Sus scrofa Protein disulfide-isomerase A6 (pdi-p5)

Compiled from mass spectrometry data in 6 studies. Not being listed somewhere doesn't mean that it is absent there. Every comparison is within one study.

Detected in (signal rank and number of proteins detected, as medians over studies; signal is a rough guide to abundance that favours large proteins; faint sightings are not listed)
jejunum (Sus scrofa domesticus with Porcine epidemic diarrhea virus) | no. 65 of 1300 (1 study)
small intestine submucosa | no. 80 of 1300 (1 study)
jejunum | no. 84 of 1300 (1 study)
vocal fold | no. 100 of 1600 (1 study)
granulosa cells | no. 200 of 4300 (1 study)
bladder urothelium | no. 110 of 490 (1 study)
heart | no. 650 of 1400 (1 study)

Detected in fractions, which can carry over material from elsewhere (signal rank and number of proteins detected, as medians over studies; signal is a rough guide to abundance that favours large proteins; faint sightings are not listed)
liver, microsomes | no. 160 of 1600 (1 study)